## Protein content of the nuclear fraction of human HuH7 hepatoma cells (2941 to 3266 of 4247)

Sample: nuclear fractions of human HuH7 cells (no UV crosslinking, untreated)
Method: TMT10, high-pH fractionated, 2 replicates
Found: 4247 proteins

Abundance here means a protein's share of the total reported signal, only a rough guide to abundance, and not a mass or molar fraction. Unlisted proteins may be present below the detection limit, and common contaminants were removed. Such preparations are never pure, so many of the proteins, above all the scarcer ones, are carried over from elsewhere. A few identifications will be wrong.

| rank | gene | protein name | share (ppm) | seen in |
| --- | --- | --- | --- | --- |
| 2941 | DUSP11 | RNA/RNP complex-1-interacting phosphatase | 32 | 2/2 |
| 2942 | ARL14EP | ARL14 effector protein | 32 | 2/2 |
| 2943 | ZNF71 | Endothelial zinc finger protein induced by tumor necrosis factor alpha | 32 | 2/2 |
| 2944 | HIRIP3 | HIRA-interacting protein 3 | 32 | 2/2 |
| 2945 | SMAD2 | Mothers against decapentaplegic homolog 2 | 32 | 2/2 |
| 2946 | USP28 | Ubiquitin carboxyl-terminal hydrolase 28 | 32 | 2/2 |
| 2947 | ARPC5L | Actin-related protein 2/3 complex subunit 5-like protein | 32 | 2/2 |
| 2948 | PIP5K1A | Phosphatidylinositol 4-phosphate 5-kinase type-1 alpha | 32 | 2/2 |
| 2949 | ARFIP1 | Arfaptin-1 | 32 | 2/2 |
| 2950 | ZBTB9 | Zinc finger and BTB domain-containing protein 9 | 32 | 2/2 |
| 2951 | COPS3 | COP9 signalosome complex subunit 3 | 32 | 2/2 |
| 2952 | ASB7 | Ankyrin repeat and SOCS box protein 7 | 32 | 2/2 |
| 2953 | FKBP15 | FK506-binding protein 15 | 32 | 2/2 |
| 2954 | SLC22A18 | Solute carrier family 22 (Organic cation transporter), member 18, isoform CRA_a | 32 | 2/2 |
| 2955 | CLRN3 | Clarin-3 | 32 | 2/2 |
| 2956 | RAD54L2 | Helicase ARIP4 | 32 | 2/2 |
| 2957 | HM13 | Signal peptide peptidase | 32 | 2/2 |
| 2958 | SORBS2 | Sorbin and SH3 domain-containing protein 2 | 32 | 2/2 |
| 2959 | AP1B1 | AP-1 complex subunit beta-1 | 32 | 2/2 |
| 2960 | MRPL37 | Large ribosomal subunit protein mL37 | 32 | 2/2 |
| 2961 | PTPN6 | Tyrosine-protein phosphatase non-receptor type 6 | 32 | 2/2 |
| 2962 | ZBTB16 | Zinc finger and BTB domain-containing protein 16 | 32 | 2/2 |
| 2963 | CPNE2 | Copine-2 | 32 | 2/2 |
| 2964 | EIF2D | Eukaryotic translation initiation factor 2D | 32 | 2/2 |
| 2965 | CSNK1E | Casein kinase I isoform epsilon | 32 | 2/2 |
| 2966 | TMEM11 | Transmembrane protein 11, mitochondrial | 32 | 2/2 |
| 2967 | SETD5 | SET domain-containing protein 5 | 32 | 2/2 |
| 2968 | YY2 | Transcription factor YY2 | 31 | 2/2 |
| 2969 | ATP5PB | ATP synthase peripheral stalk subunit b, mitochondrial | 31 | 2/2 |
| 2970 | GSK3B | Glycogen synthase kinase-3 beta | 31 | 2/2 |
| 2971 | CAV1 | Caveolin-1 | 31 | 2/2 |
| 2972 | ACOT13 | Acyl-coenzyme A thioesterase 13 | 31 | 2/2 |
| 2973 | FAM32A | Protein FAM32A | 31 | 2/2 |
| 2974 | USP6NL | USP6 N-terminal-like protein | 31 | 2/2 |
| 2975 | CHMP1B | Charged multivesicular body protein 1b | 31 | 2/2 |
| 2976 | AUP1 | Lipid droplet-regulating VLDL assembly factor AUP1 | 31 | 2/2 |
| 2977 | HERC2 | E3 ubiquitin-protein ligase HERC2 | 31 | 2/2 |
| 2978 | PRORP | Mitochondrial ribonuclease P catalytic subunit | 31 | 2/2 |
| 2979 | HOMER3 | Homer protein homolog 3 | 31 | 2/2 |
| 2980 | CASC3 | Protein CASC3 | 31 | 2/2 |
| 2981 | DRAP1 | Dr1-associated corepressor | 31 | 2/2 |
| 2982 | KPNA4 | Importin subunit alpha-3 | 31 | 2/2 |
| 2983 | TOMM20 | Mitochondrial import receptor subunit TOM20 homolog | 31 | 2/2 |
| 2984 | EIF4A2 | Eukaryotic initiation factor 4A-II | 31 | 2/2 |
| 2985 | MRPS30 | 28S ribosomal protein S30, mitochondrial | 31 | 2/2 |
| 2986 | SETMAR | Histone-lysine N-methyltransferase SETMAR | 31 | 2/2 |
| 2987 | ACTN2 | Alpha-actinin-2 | 31 | 2/2 |
| 2988 | POLE3 | DNA polymerase epsilon subunit 3 | 31 | 2/2 |
| 2989 | MCPH1 | Microcephalin | 31 | 2/2 |
| 2990 | GCC2 | GRIP and coiled-coil domain-containing protein 2 | 31 | 2/2 |
| 2991 | RDH11 | Retinol dehydrogenase 11 | 31 | 2/2 |
| 2992 | MIOS | GATOR2 complex protein MIOS | 31 | 2/2 |
| 2993 | ZNF654 | Zinc finger protein 654 | 31 | 2/2 |
| 2994 | RPS12 | Small ribosomal subunit protein eS12 | 31 | 2/2 |
| 2995 | USP8 | Ubiquitin carboxyl-terminal hydrolase 8 | 31 | 2/2 |
| 2996 | TBC1D10A | TBC1 domain family member 10A | 31 | 2/2 |
| 2997 | FAM91A1 | Protein FAM91A1 | 31 | 2/2 |
| 2998 | FAM120B | Constitutive coactivator of peroxisome proliferator-activated receptor gamma | 31 | 2/2 |
| 2999 | DEAF1 | Deformed epidermal autoregulatory factor 1 homolog | 31 | 2/2 |
| 3000 | CYP51A1 | Lanosterol 14-alpha demethylase | 31 | 2/2 |
| 3001 | LASP1 | LIM and SH3 domain protein 1 | 31 | 2/2 |
| 3002 | DSTN | Destrin | 31 | 2/2 |
| 3003 | CLGN | Calmegin | 31 | 2/2 |
| 3004 | TACC2 | Transforming acidic coiled-coil-containing protein 2 | 30 | 2/2 |
| 3005 | VMA12 | Vacuolar ATPase assembly protein VMA12 | 30 | 2/2 |
| 3006 | MGAT4A | Alpha-1,3-mannosyl-glycoprotein 4-beta-N-acetylglucosaminyltransferase A | 30 | 2/2 |
| 3007 | NR2F1 | COUP transcription factor 1 | 30 | 2/2 |
| 3008 | RYR3 | Ryanodine receptor 3 | 30 | 2/2 |
| 3009 | CSNK1G3 | Casein kinase I isoform gamma-3 | 30 | 2/2 |
| 3010 | QPCTL | Glutaminyl-peptide cyclotransferase-like protein | 30 | 2/2 |
| 3011 | SLC39A7 | Zinc transporter SLC39A7 | 30 | 2/2 |
| 3012 | BRF1 | BRF1 homolog, subunit of RNA polymerase III transcription initiation factor IIIB (S. cerevisiae), isoform CRA_d | 30 | 2/2 |
| 3013 | MORC4 | MORC family CW-type zinc finger protein 4 | 30 | 2/2 |
| 3014 | CD58 | CD58 antigen, (Lymphocyte function-associated antigen 3), isoform CRA_c | 30 | 2/2 |
| 3015 | KMT2E | Inactive histone-lysine N-methyltransferase 2E | 30 | 2/2 |
| 3016 | CTTNBP2NL | CTTNBP2 N-terminal-like protein | 30 | 2/2 |
| 3017 | ZNF189 | Zinc finger protein 189 | 30 | 2/2 |
| 3018 | MRPL40 | Large ribosomal subunit protein mL40 | 30 | 2/2 |
| 3019 | CENPN | Centromere protein N | 30 | 2/2 |
| 3020 | SLC3A2 | 4F2 cell-surface antigen heavy chain | 30 | 2/2 |
| 3021 | UGGT1 | UDP-glucose:glycoprotein glucosyltransferase 1 | 30 | 2/2 |
| 3022 | E2F6 | Transcription factor E2F6 | 30 | 2/2 |
| 3023 | TARBP2 | RISC-loading complex subunit TARBP2 | 30 | 2/2 |
| 3024 | DDX28 | Probable ATP-dependent RNA helicase DDX28 | 30 | 2/2 |
| 3025 | MRPS27 | 28S ribosomal protein S27, mitochondrial | 30 | 2/2 |
| 3026 | DNA2 | DNA replication ATP-dependent helicase/nuclease DNA2 | 30 | 2/2 |
| 3027 | REPIN1 | DNA-binding protein REPIN1 | 30 | 2/2 |
| 3028 | TSG101 | Tumor susceptibility gene 101 protein | 30 | 2/2 |
| 3029 | NAA35 | N-alpha-acetyltransferase 35, NatC auxiliary subunit | 30 | 2/2 |
| 3030 | CRYZ | Quinone oxidoreductase | 30 | 2/2 |
| 3031 | PAPOLA | Poly(A) polymerase alpha | 30 | 2/2 |
| 3032 | ATP1B1 | Sodium/potassium-transporting ATPase subunit beta-1 | 30 | 2/2 |
| 3033 | UBE2I | SUMO-conjugating enzyme | 30 | 2/2 |
| 3034 | ZNF280B | Suppressor of hairy wing homolog 2 (Drosophila), isoform CRA_b | 30 | 2/2 |
| 3035 | MACO1 | Macoilin | 30 | 2/2 |
| 3036 | ETFA | Electron transfer flavoprotein subunit alpha, mitochondrial | 30 | 2/2 |
| 3037 | ZCCHC4 | Zinc finger CCHC domain-containing protein 4 | 30 | 2/2 |
| 3038 | FANCM | Fanconi anemia group M protein | 30 | 2/2 |
| 3039 | GLTSCR1 | Glioma tumor suppressor candidate region gene 1 protein | 30 | 2/2 |
| 3040 | UBA1 | Ubiquitin-like modifier-activating enzyme 1 | 29 | 2/2 |
| 3041 | ARF3 | ADP-ribosylation factor 3 | 29 | 2/2 |
| 3042 | TOR4A | Torsin-4A | 29 | 2/2 |
| 3043 | TIMM17B | Mitochondrial import inner membrane translocase subunit Tim17-B | 29 | 2/2 |
| 3044 | DCUN1D5 | DCN1-like protein 5 | 29 | 2/2 |
| 3045 | RXRB | Retinoic acid receptor RXR-beta | 29 | 2/2 |
| 3046 | PSMB1 | Proteasome subunit beta type-1 | 29 | 2/2 |
| 3047 | MRPS15 | Small ribosomal subunit protein uS15m | 29 | 2/2 |
| 3048 | CENPO | Centromere protein O | 29 | 2/2 |
| 3049 | PDLIM1 | PDZ and LIM domain protein 1 | 29 | 2/2 |
| 3050 | ZNF652 | Zinc finger protein 652 | 29 | 2/2 |
| 3051 | DAP3 | Small ribosomal subunit protein mS29 | 29 | 2/2 |
| 3052 | PKP1 | Plakophilin-1 | 29 | 2/2 |
| 3053 | AFAP1 | Actin filament-associated protein 1 | 29 | 2/2 |
| 3054 | RBM7 | RNA binding motif protein 7, isoform CRA_c | 29 | 2/2 |
| 3055 | SLC30A6 | Solute carrier family 30 (Zinc transporter), member 6, isoform CRA_b | 29 | 2/2 |
| 3056 | EXT2 | Exostosin-2 | 29 | 2/2 |
| 3057 | FBLIM1 | Filamin-binding LIM protein 1 | 29 | 2/2 |
| 3058 | RMND1 | Required for meiotic nuclear division protein 1 homolog | 29 | 2/2 |
| 3059 | RBAK | RB-associated KRAB zinc finger protein | 29 | 2/2 |
| 3060 | ZNF263 | Zinc finger protein 263 | 29 | 2/2 |
| 3061 | POLR2K | DNA-directed RNA polymerases I, II, and III subunit RPABC4 | 29 | 2/2 |
| 3062 | SLX4IP | Protein SLX4IP | 29 | 2/2 |
| 3063 | NIN | Ninein | 29 | 2/2 |
| 3064 | HECTD4 | Probable E3 ubiquitin-protein ligase HECTD4 | 29 | 2/2 |
| 3065 | ATF1 | Cyclic AMP-dependent transcription factor ATF-1 | 29 | 2/2 |
| 3066 | SGF29 | SAGA-associated factor 29 | 29 | 2/2 |
| 3067 | PPP2R5C | Serine/threonine-protein phosphatase 2A 56 kDa regulatory subunit gamma isoform | 29 | 2/2 |
| 3068 | MRPL11 | Large ribosomal subunit protein uL11m | 29 | 2/2 |
| 3069 | EMC3 | ER membrane protein complex subunit 3 | 29 | 2/2 |
| 3070 | CEP131 | Centrosomal protein of 131 kDa | 29 | 2/2 |
| 3071 | SALL1 | Sal-like protein 1 | 29 | 2/2 |
| 3072 | SCAMP3 | Secretory carrier-associated membrane protein 3 | 29 | 2/2 |
| 3073 | PSMD14 | 26S proteasome non-ATPase regulatory subunit 14 | 29 | 2/2 |
| 3074 | TBCK | TBC domain-containing protein kinase-like protein | 28 | 2/2 |
| 3075 | PMS2 | Mismatch repair endonuclease PMS2 | 28 | 2/2 |
| 3076 | FKBP4 | Peptidyl-prolyl cis-trans isomerase FKBP4 | 28 | 2/2 |
| 3077 | PTGES3L-AARSD1 | Protein PTGES3L-AARSD1 | 28 | 2/2 |
| 3078 | TMED4 | Transmembrane emp24 domain-containing protein 4 | 28 | 2/2 |
| 3079 | SCMH1 | Polycomb protein SCMH1 | 28 | 2/2 |
| 3080 | RXRA | Retinoic acid receptor RXR-alpha | 28 | 2/2 |
| 3081 | GLIPR2 | Golgi-associated plant pathogenesis-related protein 1 | 28 | 2/2 |
| 3082 | ACTR1A | Alpha-centractin | 28 | 2/2 |
| 3083 | ZNF267 | Zinc finger protein 267 | 28 | 2/2 |
| 3084 | LRIG3 | Leucine-rich repeats and immunoglobulin-like domains protein 3 | 28 | 2/2 |
| 3085 | SLC20A2 | Sodium-dependent phosphate transporter 2 | 28 | 2/2 |
| 3086 | EPCAM | Epithelial cell adhesion molecule | 28 | 2/2 |
| 3087 | SIRT7 | NAD-dependent protein deacetylase sirtuin-7 | 28 | 2/2 |
| 3088 | MTHFD2 | Bifunctional methylenetetrahydrofolate dehydrogenase/cyclohydrolase, mitochondrial | 28 | 2/2 |
| 3089 | ACAA1 | 3-ketoacyl-CoA thiolase, peroxisomal | 28 | 2/2 |
| 3090 | MYO9B | Unconventional myosin-IXb | 28 | 2/2 |
| 3091 | CLIC4 | Chloride intracellular channel protein 4 | 28 | 2/2 |
| 3092 | ARMC6 | Armadillo repeat-containing protein 6 | 28 | 2/2 |
| 3093 | ZNF480 | Zinc finger protein 480 | 28 | 2/2 |
| 3094 | PRMT5 | Protein arginine N-methyltransferase 5 | 28 | 2/2 |
| 3095 | C16orf87 | UPF0547 protein C16orf87 | 28 | 2/2 |
| 3096 | GART | Trifunctional purine biosynthetic protein adenosine-3 | 28 | 2/2 |
| 3097 | GTF2E1 | General transcription factor IIE subunit 1 | 28 | 2/2 |
| 3098 | AMOTL2 | Angiomotin-like protein 2 | 28 | 2/2 |
| 3099 | SOX13 | Transcription factor SOX-13 | 28 | 2/2 |
| 3100 | MYO18B | Unconventional myosin-XVIIIb | 28 | 2/2 |
| 3101 | MRPL20 | Large ribosomal subunit protein bL20m | 28 | 2/2 |
| 3102 | TRIP6 | Thyroid receptor-interacting protein 6 | 28 | 2/2 |
| 3103 | STRIP1 | Striatin-interacting protein 1 | 28 | 2/2 |
| 3104 | CHORDC1 | Cysteine and histidine-rich domain-containing protein 1 | 28 | 2/2 |
| 3105 | PDCD6 | HCG1985580, isoform CRA_c | 28 | 2/2 |
| 3106 | SNX5 | Sorting nexin-5 | 28 | 2/2 |
| 3107 | ARL13B | ADP-ribosylation factor-like protein 13B | 28 | 2/2 |
| 3108 | PLIN2 | Perilipin-2 | 27 | 2/2 |
| 3109 | RAB14 | Ras-related protein Rab-14 | 27 | 2/2 |
| 3110 | ALG8 | Dolichyl pyrophosphate Glc1Man9GlcNAc2 alpha-1,3-glucosyltransferase | 27 | 2/2 |
| 3111 | KDM3A | Lysine-specific demethylase 3A | 27 | 2/2 |
| 3112 | MTX2 | Metaxin-2 | 27 | 2/2 |
| 3113 | ZNHIT3 | Zinc finger HIT domain-containing protein 3 | 27 | 2/2 |
| 3114 | SEPT5 | HCG2002594, isoform CRA_c | 27 | 2/2 |
| 3115 | MYL9 | Myosin regulatory light polypeptide 9 | 27 | 2/2 |
| 3116 | USP34 | Ubiquitin carboxyl-terminal hydrolase 34 | 27 | 2/2 |
| 3117 | TMEM33 | Transmembrane protein 33 | 27 | 2/2 |
| 3118 | NTHL1 | Endonuclease III-like protein 1 | 27 | 2/2 |
| 3119 | CALU | Calumenin | 27 | 2/2 |
| 3120 | TMED5 | Transmembrane emp24 domain-containing protein 5 | 27 | 2/2 |
| 3121 | NFE2L2 | Nuclear factor erythroid 2-related factor 2 | 27 | 2/2 |
| 3122 | PSMA2 | Proteasome subunit alpha type | 27 | 2/2 |
| 3123 | CCDC34 | Coiled-coil domain-containing protein 34 | 27 | 2/2 |
| 3124 | TMED3 | Transmembrane emp24 domain-containing protein 3 | 27 | 2/2 |
| 3125 | ARIH1 | E3 ubiquitin-protein ligase ARIH1 | 27 | 2/2 |
| 3126 | EXTL2 | Exostosin-like 2 | 27 | 2/2 |
| 3127 | HOOK3 | Protein Hook homolog 3 | 27 | 2/2 |
| 3128 | ETFB | Electron transfer flavoprotein subunit beta | 27 | 2/2 |
| 3129 | PSMC5 | 26S proteasome regulatory subunit 8 | 27 | 2/2 |
| 3130 | RBIS | Ribosomal biogenesis factor | 27 | 2/2 |
| 3131 | IDH3B | Isocitrate dehydrogenase | 27 | 2/2 |
| 3132 | POLD2 | DNA polymerase delta subunit 2 | 27 | 2/2 |
| 3133 | IFT122 | Intraflagellar transport protein 122 homolog | 27 | 2/2 |
| 3134 | ECHDC1 | Ethylmalonyl-CoA decarboxylase | 27 | 2/2 |
| 3135 | SACS | Sacsin | 27 | 2/2 |
| 3136 | TRIM27 | Zinc finger protein RFP | 27 | 2/2 |
| 3137 | SEC61B | Protein transport protein Sec61 subunit beta | 27 | 2/2 |
| 3138 | ANGEL2 | Protein angel homolog 2 | 27 | 2/2 |
| 3139 | TENT2 | Poly(A) RNA polymerase GLD2 | 27 | 2/2 |
| 3140 | RCOR2 | REST corepressor 2 | 27 | 2/2 |
| 3141 | ZNF7 | Zinc finger protein 7 | 27 | 2/2 |
| 3142 | MYCN | N-myc proto-oncogene protein | 27 | 2/2 |
| 3143 | TFG | Protein TFG | 27 | 2/2 |
| 3144 | TNPO1 | Transportin-1 | 27 | 2/2 |
| 3145 | DHX57 | Putative ATP-dependent RNA helicase DHX57 | 27 | 2/2 |
| 3146 | SDHA | Succinate dehydrogenase [ubiquinone] flavoprotein subunit, mitochondrial | 27 | 2/2 |
| 3147 | DCUN1D3 | DCN1-like protein 3 | 27 | 2/2 |
| 3148 | B4DLN1 | Mitochondrial dicarboxylate carrier | 27 | 2/2 |
| 3149 | FASTK | Fas-activated serine/threonine kinase | 26 | 2/2 |
| 3150 | PMPCA | Mitochondrial-processing peptidase subunit alpha | 26 | 2/2 |
| 3151 | CSNK2B | Casein kinase II subunit beta | 26 | 2/2 |
| 3152 | ACSS3 | Acyl-CoA synthetase short-chain family member 3, mitochondrial | 26 | 2/2 |
| 3153 | PTGES3 | Prostaglandin E synthase 3 | 26 | 2/2 |
| 3154 | COPS5 | COP9 signalosome complex subunit 5 | 26 | 2/2 |
| 3155 | LIMD1 | LIM domain-containing protein 1 | 26 | 2/2 |
| 3156 | PYM1 | Partner of Y14 and mago | 26 | 2/2 |
| 3157 | MRPL48 | 39S ribosomal protein L48, mitochondrial | 26 | 2/2 |
| 3158 | EDF1 | Endothelial differentiation-related factor 1 | 26 | 2/2 |
| 3159 | NECTIN3 | Nectin-3 | 26 | 2/2 |
| 3160 | CDC7 | Cell division cycle 7-related protein kinase | 26 | 2/2 |
| 3161 | NRDC | Nardilysin | 26 | 2/2 |
| 3162 | MGST1 | Microsomal glutathione S-transferase 1 | 26 | 2/2 |
| 3163 | NUMB | Protein numb homolog | 26 | 2/2 |
| 3164 | PIGK | GPI-anchor transamidase | 26 | 2/2 |
| 3165 | SOX5 | Transcription factor SOX-5 | 26 | 2/2 |
| 3166 | KMT5A | N-lysine methyltransferase KMT5A | 26 | 2/2 |
| 3167 | SF3B6 | Splicing factor 3B subunit 6 | 26 | 2/2 |
| 3168 | LSM3 | U6 snRNA-associated Sm-like protein LSm3 | 26 | 2/2 |
| 3169 | MRPL9 | Large ribosomal subunit protein bL9m | 26 | 2/2 |
| 3170 | COX4I1 | Cytochrome c oxidase subunit 4 isoform 1, mitochondrial | 26 | 2/2 |
| 3171 | NFS1 | Cysteine desulfurase | 26 | 2/2 |
| 3172 | RPP40 | Ribonuclease P protein subunit p40 | 26 | 2/2 |
| 3173 | PRKAA1 | 5'-AMP-activated protein kinase catalytic subunit alpha-1 | 26 | 2/2 |
| 3174 | TKT | Transketolase | 26 | 2/2 |
| 3175 | TRMT2A | tRNA (uracil-5-)-methyltransferase homolog A | 26 | 2/2 |
| 3176 | RPS21 | Small ribosomal subunit protein eS21 | 26 | 2/2 |
| 3177 | CTSD | Cathepsin D | 26 | 2/2 |
| 3178 | NHP2 | H/ACA ribonucleoprotein complex subunit 2 | 26 | 2/2 |
| 3179 | TJP3 | Tight junction protein ZO-3 | 26 | 2/2 |
| 3180 | CLK2 | Dual-specificity protein kinase CLK2 | 26 | 2/2 |
| 3181 | VPS45 | Vacuolar protein sorting 45 homolog (S. cerevisiae) | 26 | 2/2 |
| 3182 | ACOT9 | Acyl-coenzyme A thioesterase 9, mitochondrial | 25 | 2/2 |
| 3183 | PARD6B | Partitioning defective 6 homolog beta | 25 | 2/2 |
| 3184 | ISCA1 | Iron-sulfur cluster assembly 1 homolog, mitochondrial | 25 | 2/2 |
| 3185 | SMG7 | Protein SMG7 | 25 | 2/2 |
| 3186 | ENPP1 | Ectonucleotide pyrophosphatase/phosphodiesterase family member 1 | 25 | 2/2 |
| 3187 | EGLN1 | Egl nine homolog 1 | 25 | 2/2 |
| 3188 | ZNF597 | Zinc finger protein 597 | 25 | 2/2 |
| 3189 | BICRAL | BRD4-interacting chromatin-remodeling complex-associated protein-like | 25 | 2/2 |
| 3190 | MAB21L2 | Protein mab-21-like 2 | 25 | 2/2 |
| 3191 | TMEM131 | Transmembrane protein 131 | 25 | 2/2 |
| 3192 | LIAS | Lipoyl synthase, mitochondrial | 25 | 2/2 |
| 3193 | EIF3J | Eukaryotic translation initiation factor 3 subunit J | 25 | 2/2 |
| 3194 | TXN | Thioredoxin | 25 | 2/2 |
| 3195 | ERP44 | Endoplasmic reticulum resident protein 44 | 25 | 2/2 |
| 3196 | ATXN7 | Ataxin-7 | 25 | 2/2 |
| 3197 | HMGCS1 | Hydroxymethylglutaryl-CoA synthase, cytoplasmic | 25 | 2/2 |
| 3198 | E7EVH7 | Kinesin light chain | 25 | 2/2 |
| 3199 | SF3B5 | Splicing factor 3B subunit 5 | 25 | 2/2 |
| 3200 | CAVIN2 | Caveolae-associated protein 2 | 25 | 2/2 |
| 3201 | MAP9 | Microtubule-associated protein 9 | 25 | 1/2 |
| 3202 | CYB5R1 | NADH-cytochrome b5 reductase 1 | 25 | 2/2 |
| 3203 | PSMD7 | 26S proteasome non-ATPase regulatory subunit 7 | 25 | 2/2 |
| 3204 | FBXO18 | F-box DNA helicase 1 | 25 | 2/2 |
| 3205 | JADE2 | Protein Jade-2 | 25 | 2/2 |
| 3206 | DCTN4 | Dynactin subunit 4 | 25 | 2/2 |
| 3207 | EXOC6 | Exocyst complex component 6 | 25 | 2/2 |
| 3208 | BCAP29 | B-cell receptor-associated protein 29 | 25 | 2/2 |
| 3209 | GABARAP | GABA type A receptor-associated protein | 25 | 2/2 |
| 3210 | PAPSS2 | Bifunctional 3'-phosphoadenosine 5'-phosphosulfate synthase 2 | 25 | 2/2 |
| 3211 | DCXR | L-xylulose reductase | 25 | 2/2 |
| 3212 | GNG5 | Guanine nucleotide-binding protein G(I)/G(S)/G(O) subunit gamma-5 | 25 | 2/2 |
| 3213 | ATAD1 | Outer mitochondrial transmembrane helix translocase | 25 | 2/2 |
| 3214 | MAD2L2 | Mitotic spindle assembly checkpoint protein MAD2B | 25 | 2/2 |
| 3215 | ATP5J2 | Protein ATP5J2-PTCD1 | 25 | 2/2 |
| 3216 | CDC42EP4 | Cdc42 effector protein 4 | 25 | 2/2 |
| 3217 | SLC16A7 | Monocarboxylate transporter 2 | 25 | 2/2 |
| 3218 | SNAPC4 | snRNA-activating protein complex subunit 4 | 25 | 2/2 |
| 3219 | RAB2A | Ras-related protein Rab-2A | 25 | 2/2 |
| 3220 | SHKBP1 | SH3KBP1-binding protein 1 | 25 | 2/2 |
| 3221 | STX4 | Syntaxin-4 | 25 | 2/2 |
| 3222 | DPM1 | Dolichol-phosphate mannosyltransferase subunit 1 | 25 | 2/2 |
| 3223 | IPO4 | Importin-4 | 25 | 2/2 |
| 3224 | ZNF319 | Zinc finger protein 319 | 25 | 2/2 |
| 3225 | DERL1 | Derlin-1 | 25 | 2/2 |
| 3226 | SH3GL1 | Endophilin-A2 | 25 | 2/2 |
| 3227 | RAB18 | Ras-related protein Rab-18 | 25 | 2/2 |
| 3228 | SEC24A | Protein transport protein Sec24A | 25 | 2/2 |
| 3229 | ZNF142 | Zinc finger protein 142 | 24 | 2/2 |
| 3230 | SNRNP48 | U11/U12 small nuclear ribonucleoprotein 48 kDa protein | 24 | 2/2 |
| 3231 | RNF6 | E3 ubiquitin-protein ligase RNF6 | 24 | 2/2 |
| 3232 | ZC3H3 | Zinc finger CCCH domain-containing protein 3 | 24 | 2/2 |
| 3233 | O00370 | LINE-1 retrotransposable element ORF2 protein | 24 | 2/2 |
| 3234 | MIS18A | Protein Mis18-alpha | 24 | 2/2 |
| 3235 | USP33 | Ubiquitin carboxyl-terminal hydrolase 33 | 24 | 2/2 |
| 3236 | SLC4A7 | Anion exchange protein | 24 | 2/2 |
| 3237 | DAD1 | Dolichyl-diphosphooligosaccharide--protein glycosyltransferase subunit DAD1 | 24 | 2/2 |
| 3238 | LRRC9 | Leucine-rich repeat-containing protein 9 | 24 | 2/2 |
| 3239 | TRIM39 | E3 ubiquitin-protein ligase TRIM39 | 24 | 2/2 |
| 3240 | ACADM | Medium-chain-specific acyl-CoA dehydrogenase, mitochondrial | 24 | 2/2 |
| 3241 | LRRFIP1 | Leucine-rich repeat flightless-interacting protein 1 | 24 | 2/2 |
| 3242 | SNRPGP15 | Putative small nuclear ribonucleoprotein G-like protein 15 | 24 | 2/2 |
| 3243 | KIRREL | Kin of IRRE-like protein 1 | 24 | 2/2 |
| 3244 | ETV4 | ETS translocation variant 4 | 24 | 2/2 |
| 3245 | CRAMP1 | Protein cramped-like | 24 | 2/2 |
| 3246 | RNASEH2A | Ribonuclease H2 subunit A | 24 | 2/2 |
| 3247 | ZNF670 | Zinc finger protein 670 | 24 | 2/2 |
| 3248 | ZNF460 | Zinc finger protein 460 | 24 | 2/2 |
| 3249 | NAA10 | N-alpha-acetyltransferase 10 | 24 | 2/2 |
| 3250 | STUB1 | E3 ubiquitin-protein ligase CHIP | 24 | 2/2 |
| 3251 | WRNIP1 | ATPase WRNIP1 | 24 | 2/2 |
| 3252 | ARHGEF40 | Rho guanine nucleotide exchange factor 40 | 24 | 2/2 |
| 3253 | MICAL2 | [F-actin]-monooxygenase MICAL2 | 24 | 2/2 |
| 3254 | LRRC7 | Leucine-rich repeat-containing protein 7 | 24 | 2/2 |
| 3255 | ARRB2 | Beta-arrestin-2 | 24 | 2/2 |
| 3256 | ABI1 | Abl interactor 1 | 24 | 2/2 |
| 3257 | OTUD7B | OTU domain containing 7B | 24 | 2/2 |
| 3258 | BUB1 | Mitotic checkpoint serine/threonine-protein kinase BUB1 | 24 | 2/2 |
| 3259 | LSM7 | U6 snRNA-associated Sm-like protein LSm7 | 24 | 2/2 |
| 3260 | DAB2IP | Disabled homolog 2-interacting protein | 24 | 2/2 |
| 3261 | MRGBP | MRG/MORF4L-binding protein | 24 | 2/2 |
| 3262 | VPS39 | Vam6/Vps39-like protein | 24 | 2/2 |
| 3263 | ELOVL5 | Elongation of very long chain fatty acids protein | 23 | 2/2 |
| 3264 | PIAS1 | E3 SUMO-protein ligase PIAS1 | 23 | 2/2 |
| 3265 | SH3D19 | SH3 domain-containing protein 19 | 23 | 2/2 |
| 3266 | ATP2B1 | Plasma membrane calcium-transporting ATPase 1 | 23 | 2/2 |